# Mitogen-activated protein kinase kinase kinase kinase (Map4k2) in Rattus norvegicus

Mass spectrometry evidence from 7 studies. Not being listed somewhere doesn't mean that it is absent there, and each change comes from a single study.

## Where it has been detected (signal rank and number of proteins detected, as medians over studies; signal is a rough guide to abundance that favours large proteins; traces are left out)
lung  no. 3800 of 7600 (2 studies, 3300 to 4300)
INS-1E cells  no. 5300 of 10000 (1 study)
glomerulus  no. 4200 of 6200 (1 study)
hippocampus  no. 5100 of 8500 (2 studies, 4500 to 5700)
neurointermediate lobe of pituitary  no. 4700 of 7000 (1 study)

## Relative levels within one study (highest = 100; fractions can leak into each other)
fractions of INS-1E cells: cytoplasm 100, whole 35, nucleus 6, membranes 6

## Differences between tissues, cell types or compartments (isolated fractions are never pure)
Rattus norvegicus INS-1E cells | cytoplasm vs total lysate | 1.9-fold higher (n=3)
Rattus norvegicus INS-1E cells | membrane fraction vs total lysate | 7.2-fold lower (n=3)